# Kryptolebias marmoratus XP_017286958.1 – cytochrome c oxidase subunit 6C-1

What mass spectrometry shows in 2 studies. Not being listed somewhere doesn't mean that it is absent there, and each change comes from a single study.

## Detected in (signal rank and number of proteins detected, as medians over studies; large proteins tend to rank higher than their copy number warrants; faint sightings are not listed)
- brain; #360 of 810 (1 study)
- forebrain; #450 of 1200 (1 study)
- liver; #380 of 800 (1 study)